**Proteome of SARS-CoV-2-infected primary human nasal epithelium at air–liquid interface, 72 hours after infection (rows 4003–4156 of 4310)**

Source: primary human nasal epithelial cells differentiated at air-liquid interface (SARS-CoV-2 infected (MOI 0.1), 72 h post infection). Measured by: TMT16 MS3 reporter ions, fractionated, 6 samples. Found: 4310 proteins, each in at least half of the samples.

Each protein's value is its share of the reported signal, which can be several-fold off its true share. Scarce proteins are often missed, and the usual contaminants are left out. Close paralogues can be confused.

{"gene": "TJAP1", "name": "Tight junction-associated protein 1", "abundance (ppm)": 2.6}
{"gene": "GATAD2B", "name": "Transcriptional repressor p66-beta", "abundance (ppm)": 2.6}
{"gene": "TRAPPC6B", "name": "Trafficking protein particle complex subunit 6B", "abundance (ppm)": 2.6}
{"gene": "WDR81", "name": "WD repeat-containing protein 81", "abundance (ppm)": 2.6}
{"gene": "PLEKHA6", "name": "Pleckstrin homology domain-containing family A member 6", "abundance (ppm)": 2.6}
{"gene": "ATRN", "name": "Attractin", "abundance (ppm)": 2.6}
{"gene": "POLR2I", "name": "DNA-directed RNA polymerase II subunit RPB9", "abundance (ppm)": 2.6}
{"gene": "PRPF38B", "name": "Pre-mRNA-splicing factor 38B", "abundance (ppm)": 2.6}
{"gene": "PUM3", "name": "Pumilio homolog 3", "abundance (ppm)": 2.6}
{"gene": "TMLHE", "name": "Trimethyllysine dioxygenase, mitochondrial", "abundance (ppm)": 2.5}
{"gene": "MTG1", "name": "Mitochondrial ribosome-associated GTPase 1", "abundance (ppm)": 2.5}
{"gene": "ARL2BP", "name": "ADP-ribosylation factor-like protein 2-binding protein", "abundance (ppm)": 2.5}
{"gene": "ENTPD3", "name": "Ectonucleoside triphosphate diphosphohydrolase 3", "abundance (ppm)": 2.5}
{"gene": "CABCOCO1", "name": "Ciliary-associated calcium-binding coiled-coil protein 1", "abundance (ppm)": 2.5}
{"gene": "EPSTI1", "name": "Epithelial-stromal interaction protein 1", "abundance (ppm)": 2.5}
{"gene": "SLFN13", "name": "Schlafen family member 13", "abundance (ppm)": 2.5}
{"gene": "TANC1", "name": "Protein TANC1", "abundance (ppm)": 2.5}
{"gene": "TELO2", "name": "Telomere length regulation protein TEL2 homolog", "abundance (ppm)": 2.5}
{"gene": "RRM1", "name": "Ribonucleoside-diphosphate reductase large subunit", "abundance (ppm)": 2.5}
{"gene": "SFXN4", "name": "Sideroflexin-4", "abundance (ppm)": 2.5}
{"gene": "FCSK", "name": "L-fucose kinase", "abundance (ppm)": 2.5}
{"gene": "ARHGAP27", "name": "Rho GTPase-activating protein 27", "abundance (ppm)": 2.5}
{"gene": "CFAP73", "name": "Cilia- and flagella-associated protein 73", "abundance (ppm)": 2.5}
{"gene": "ACOT11", "name": "Acyl-coenzyme A thioesterase 11", "abundance (ppm)": 2.4}
{"gene": "UBE2O", "name": "(E3-independent) E2 ubiquitin-conjugating enzyme", "abundance (ppm)": 2.4}
{"gene": "MMS19", "name": "MMS19 nucleotide excision repair protein homolog", "abundance (ppm)": 2.4}
{"gene": "NHSL1", "name": "NHS-like protein 1", "abundance (ppm)": 2.4}
{"gene": "HBS1L", "name": "HBS1-like protein", "abundance (ppm)": 2.4}
{"gene": "RAB37", "name": "Ras-related protein Rab-37", "abundance (ppm)": 2.4}
{"gene": "KIF19", "name": "Kinesin-like protein KIF19", "abundance (ppm)": 2.4}
{"gene": "CRNN", "name": "Cornulin", "abundance (ppm)": 2.4}
{"gene": "ALDH1B1", "name": "Aldehyde dehydrogenase X, mitochondrial", "abundance (ppm)": 2.4}
{"gene": "SHROOM3", "name": "Protein Shroom3", "abundance (ppm)": 2.4}
{"gene": "GIT2", "name": "ARF GTPase-activating protein GIT2", "abundance (ppm)": 2.4}
{"gene": "PLEKHA1", "name": "Pleckstrin homology domain-containing family A member 1", "abundance (ppm)": 2.4}
{"gene": "CALML4", "name": "Calmodulin-like protein 4", "abundance (ppm)": 2.4}
{"gene": "IQSEC1", "name": "IQ motif and SEC7 domain-containing protein 1", "abundance (ppm)": 2.4}
{"gene": "PHKG2", "name": "Phosphorylase b kinase gamma catalytic chain, liver/testis isoform", "abundance (ppm)": 2.4}
{"gene": "MYADM", "name": "Myeloid-associated differentiation marker", "abundance (ppm)": 2.3}
{"gene": "RAB23", "name": "Ras-related protein Rab-23", "abundance (ppm)": 2.3}
{"gene": "MRPS14", "name": "Small ribosomal subunit protein uS14m", "abundance (ppm)": 2.3}
{"gene": "DHX57", "name": "Putative ATP-dependent RNA helicase DHX57", "abundance (ppm)": 2.3}
{"gene": "CAMSAP1", "name": "Calmodulin-regulated spectrin-associated protein 1", "abundance (ppm)": 2.3}
{"gene": "LRRC49", "name": "Leucine-rich repeat-containing protein 49", "abundance (ppm)": 2.3}
{"gene": "CPSF2", "name": "Cleavage and polyadenylation specificity factor subunit 2", "abundance (ppm)": 2.3}
{"gene": "RBP1", "name": "Retinol-binding protein 1", "abundance (ppm)": 2.3}
{"gene": "HLA-DRB1", "name": "HLA class II histocompatibility antigen, DRB1 beta chain", "abundance (ppm)": 2.3}
{"gene": "ATOX1", "name": "Copper transport protein ATOX1", "abundance (ppm)": 2.3}
{"gene": "ENO4", "name": "Enolase 4", "abundance (ppm)": 2.3}
{"gene": "CWC27", "name": "Spliceosome-associated protein CWC27 homolog", "abundance (ppm)": 2.3}
{"gene": "AKAP17A", "name": "A-kinase anchor protein 17A", "abundance (ppm)": 2.3}
{"gene": "CEP78", "name": "Centrosomal protein of 78 kDa", "abundance (ppm)": 2.2}
{"gene": "SETD2", "name": "Histone-lysine N-methyltransferase SETD2", "abundance (ppm)": 2.2}
{"gene": "LSG1", "name": "Large subunit GTPase 1 homolog", "abundance (ppm)": 2.2}
{"gene": "TMPRSS4", "name": "Transmembrane protease serine 4", "abundance (ppm)": 2.2}
{"gene": "DDX41", "name": "Probable ATP-dependent RNA helicase DDX41", "abundance (ppm)": 2.2}
{"gene": "TATDN3", "name": "Deoxyribonuclease TATDN3", "abundance (ppm)": 2.2}
{"gene": "EMG1", "name": "Ribosomal RNA small subunit methyltransferase NEP1", "abundance (ppm)": 2.2}
{"gene": "AIDA", "name": "Axin interactor, dorsalization-associated protein", "abundance (ppm)": 2.2}
{"gene": "RRP1B", "name": "Ribosomal RNA processing protein 1 homolog B", "abundance (ppm)": 2.2}
{"gene": "AKAP13", "name": "A-kinase anchor protein 13", "abundance (ppm)": 2.2}
{"gene": "ITFG1", "name": "T-cell immunomodulatory protein", "abundance (ppm)": 2.2}
{"gene": "FN1", "name": "Fibronectin", "abundance (ppm)": 2.2}
{"gene": "CFAP65", "name": "Cilia- and flagella-associated protein 65", "abundance (ppm)": 2.2}
{"gene": "UBR1", "name": "E3 ubiquitin-protein ligase UBR1", "abundance (ppm)": 2.2}
{"gene": "TSC22D4", "name": "TSC22 domain family protein 4", "abundance (ppm)": 2.2}
{"gene": "ZFYVE21", "name": "Zinc finger FYVE domain-containing protein 21", "abundance (ppm)": 2.1}
{"gene": "ZDHHC13", "name": "Palmitoyltransferase ZDHHC13", "abundance (ppm)": 2.1}
{"gene": "PIH1D2", "name": "PIH1 domain-containing protein 2", "abundance (ppm)": 2.1}
{"gene": "PTK7", "name": "Inactive tyrosine-protein kinase 7", "abundance (ppm)": 2.1}
{"gene": "MIOS", "name": "GATOR2 complex protein MIOS", "abundance (ppm)": 2.1}
{"gene": "ERAP2", "name": "Endoplasmic reticulum aminopeptidase 2", "abundance (ppm)": 2.1}
{"gene": "KIAA0753", "name": "Protein moonraker", "abundance (ppm)": 2.1}
{"gene": "CFAP47", "name": "Cilia- and flagella-associated protein 47", "abundance (ppm)": 2.1}
{"gene": "PEX6", "name": "Peroxisomal ATPase PEX6", "abundance (ppm)": 2.1}
{"gene": "MRPS28", "name": "Small ribosomal subunit protein bS1m", "abundance (ppm)": 2.1}
{"gene": "CYFIP2", "name": "Cytoplasmic FMR1-interacting protein 2", "abundance (ppm)": 2}
{"gene": "EMC3", "name": "ER membrane protein complex subunit 3", "abundance (ppm)": 2}
{"gene": "FAM83F", "name": "Protein FAM83F", "abundance (ppm)": 2}
{"gene": "DHX16", "name": "Pre-mRNA-splicing factor ATP-dependent RNA helicase DHX16", "abundance (ppm)": 2}
{"gene": "METTL26", "name": "Methyltransferase-like 26", "abundance (ppm)": 2}
{"gene": "METTL13", "name": "eEF1A lysine and N-terminal methyltransferase", "abundance (ppm)": 2}
{"gene": "CNOT9", "name": "CCR4-NOT transcription complex subunit 9", "abundance (ppm)": 2}
{"gene": "FNDC3B", "name": "Fibronectin type III domain-containing protein 3B", "abundance (ppm)": 2}
{"gene": "PPP1R12C", "name": "Protein phosphatase 1 regulatory subunit 12C", "abundance (ppm)": 2}
{"gene": "SRPK2", "name": "SRSF protein kinase 2", "abundance (ppm)": 2}
{"gene": "ARL13B", "name": "ADP-ribosylation factor-like protein 13B", "abundance (ppm)": 2}
{"gene": "ARHGEF18", "name": "Rho guanine nucleotide exchange factor 18", "abundance (ppm)": 1.9}
{"gene": "CDK11B/CDK11A", "name": "Cyclin-dependent kinase 11B", "abundance (ppm)": 1.9}
{"gene": "MFN2", "name": "Mitofusin-2", "abundance (ppm)": 1.9}
{"gene": "ATE1", "name": "Arginyl-tRNA--protein transferase 1", "abundance (ppm)": 1.9}
{"gene": "TMEM175", "name": "Endosomal/lysosomal proton channel TMEM175", "abundance (ppm)": 1.9}
{"gene": "ZNHIT2", "name": "Zinc finger HIT domain-containing protein 2", "abundance (ppm)": 1.9}
{"gene": "MAP2K1", "name": "Dual specificity mitogen-activated protein kinase kinase 1", "abundance (ppm)": 1.9}
{"gene": "GIT1", "name": "ARF GTPase-activating protein GIT1", "abundance (ppm)": 1.9}
{"gene": "THOC1", "name": "THO complex subunit 1", "abundance (ppm)": 1.9}
{"gene": "COMMD1", "name": "COMM domain-containing protein 1", "abundance (ppm)": 1.9}
{"gene": "FASTKD2", "name": "FAST kinase domain-containing protein 2, mitochondrial", "abundance (ppm)": 1.9}
{"gene": "IFIT5", "name": "Interferon-induced protein with tetratricopeptide repeats 5", "abundance (ppm)": 1.9}
{"gene": "UTP6", "name": "U3 small nucleolar RNA-associated protein 6 homolog", "abundance (ppm)": 1.9}
{"gene": "C11orf68", "name": "UPF0696 protein C11orf68", "abundance (ppm)": 1.9}
{"gene": "ARHGEF40", "name": "Rho guanine nucleotide exchange factor 40", "abundance (ppm)": 1.8}
{"gene": "RBCK1", "name": "RanBP-type and C3HC4-type zinc finger-containing protein 1", "abundance (ppm)": 1.8}
{"gene": "CA5B", "name": "Carbonic anhydrase 5B, mitochondrial", "abundance (ppm)": 1.8}
{"gene": "CWF19L1", "name": "CWF19-like protein 1", "abundance (ppm)": 1.8}
{"gene": "LRRFIP2", "name": "Leucine-rich repeat flightless-interacting protein 2", "abundance (ppm)": 1.8}
{"gene": "HLA-E", "name": "HLA class I histocompatibility antigen, alpha chain E", "abundance (ppm)": 1.8}
{"gene": "ELF1", "name": "ETS-related transcription factor Elf-1", "abundance (ppm)": 1.8}
{"gene": "THNSL1", "name": "Threonine synthase-like 1", "abundance (ppm)": 1.8}
{"gene": "PALMD", "name": "Palmdelphin", "abundance (ppm)": 1.8}
{"gene": "CTPS1", "name": "CTP synthase 1", "abundance (ppm)": 1.8}
{"gene": "F8A1", "name": "40-kDa huntingtin-associated protein", "abundance (ppm)": 1.8}
{"gene": "SLMAP", "name": "Sarcolemmal membrane-associated protein", "abundance (ppm)": 1.8}
{"gene": "KIDINS220", "name": "Kinase D-interacting substrate of 220 kDa", "abundance (ppm)": 1.8}
{"gene": "AFTPH", "name": "Aftiphilin", "abundance (ppm)": 1.8}
{"gene": "HEATR1", "name": "HEAT repeat-containing protein 1", "abundance (ppm)": 1.8}
{"gene": "ZMYND12", "name": "Zinc finger MYND domain-containing protein 12", "abundance (ppm)": 1.8}
{"gene": "CLSTN1", "name": "Calsyntenin-1", "abundance (ppm)": 1.8}
{"gene": "NR2C2AP", "name": "Nuclear receptor 2C2-associated protein", "abundance (ppm)": 1.8}
{"gene": "NOL3", "name": "Nucleolar protein 3", "abundance (ppm)": 1.8}
{"gene": "AMACR", "name": "Alpha-methylacyl-CoA racemase", "abundance (ppm)": 1.7}
{"gene": "DDX24", "name": "ATP-dependent RNA helicase DDX24", "abundance (ppm)": 1.7}
{"gene": "MYCBP2", "name": "E3 ubiquitin-protein ligase MYCBP2", "abundance (ppm)": 1.7}
{"gene": "CRELD1", "name": "Protein disulfide isomerase CRELD1", "abundance (ppm)": 1.7}
{"gene": "MTSS2", "name": "Protein MTSS 2", "abundance (ppm)": 1.7}
{"gene": "MRPS16", "name": "Small ribosomal subunit protein bS16m", "abundance (ppm)": 1.7}
{"gene": "RPTOR", "name": "Regulatory-associated protein of mTOR", "abundance (ppm)": 1.7}
{"gene": "HOOK2", "name": "Protein Hook homolog 2", "abundance (ppm)": 1.7}
{"gene": "FAM177A1", "name": "Protein FAM177A1", "abundance (ppm)": 1.7}
{"gene": "INF2", "name": "Inverted formin-2", "abundance (ppm)": 1.7}
{"gene": "MTFR1L", "name": "Mitochondrial fission regulator 1-like", "abundance (ppm)": 1.7}
{"gene": "RAB36", "name": "Ras-related protein Rab-36", "abundance (ppm)": 1.7}
{"gene": "POLR2G", "name": "DNA-directed RNA polymerase II subunit RPB7", "abundance (ppm)": 1.7}
{"gene": "GUK1", "name": "Guanylate kinase", "abundance (ppm)": 1.7}
{"gene": "DCAF8", "name": "DDB1- and CUL4-associated factor 8", "abundance (ppm)": 1.7}
{"gene": "SMCHD1", "name": "Structural maintenance of chromosomes flexible hinge domain-containing protein 1", "abundance (ppm)": 1.7}
{"gene": "ATXN3", "name": "Ataxin-3", "abundance (ppm)": 1.6}
{"gene": "TRABD", "name": "TraB domain-containing protein", "abundance (ppm)": 1.6}
{"gene": "OTULIN", "name": "Ubiquitin thioesterase otulin", "abundance (ppm)": 1.6}
{"gene": "VANGL2", "name": "Vang-like protein 2", "abundance (ppm)": 1.6}
{"gene": "ATP2A3", "name": "Sarcoplasmic/endoplasmic reticulum calcium ATPase 3", "abundance (ppm)": 1.6}
{"gene": "RUNX1", "name": "Runt-related transcription factor 1", "abundance (ppm)": 1.6}
{"gene": "OSBPL11", "name": "Oxysterol-binding protein-related protein 11", "abundance (ppm)": 1.6}
{"gene": "SDK1", "name": "Protein sidekick-1", "abundance (ppm)": 1.6}
{"gene": "SMAP2", "name": "Stromal membrane-associated protein 2", "abundance (ppm)": 1.6}
{"gene": "DNAAF8", "name": "Dynein axonemal assembly factor 8", "abundance (ppm)": 1.6}
{"gene": "PPIL6", "name": "Probable inactive peptidyl-prolyl cis-trans isomerase-like 6", "abundance (ppm)": 1.6}
{"gene": "SMAP1", "name": "Stromal membrane-associated protein 1", "abundance (ppm)": 1.6}
{"gene": "GYS1", "name": "Glycogen [starch] synthase, muscle", "abundance (ppm)": 1.5}
{"gene": "ZNF787", "name": "Zinc finger protein 787", "abundance (ppm)": 1.5}
{"gene": "PGS1", "name": "CDP-diacylglycerol--glycerol-3-phosphate 3-phosphatidyltransferase, mitochondrial", "abundance (ppm)": 1.5}
{"gene": "EFCAB6", "name": "EF-hand calcium-binding domain-containing protein 6", "abundance (ppm)": 1.5}
{"gene": "GTF3C4", "name": "General transcription factor 3C polypeptide 4", "abundance (ppm)": 1.5}
{"gene": "ABCB10", "name": "ATP-binding cassette sub-family B member 10, mitochondrial", "abundance (ppm)": 1.5}